## 5571664 2-phospho-D-glycerate hydro-lyase, Aedes aegypti [A0A6I8U719]

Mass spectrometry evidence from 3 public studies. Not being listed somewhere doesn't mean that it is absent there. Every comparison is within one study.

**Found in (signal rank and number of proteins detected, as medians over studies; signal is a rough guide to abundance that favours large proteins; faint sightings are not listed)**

  Aag-2 cells — rank 30 of 1400 (1 study)
  larva — rank 31 of 860 (1 study)
  adult female — rank 27 of 450 (1 study)
  Aag-2 cells (Aedes aegypti with Chikungunya virus) — rank 47 of 1300 (1 study)
  embryo (Aedes aegypti with Wolbachia pipientis) — rank 150 of 1000 (1 study)
  testis (Aedes aegypti with Wolbachia pipientis) — rank 330 of 2400 (1 study)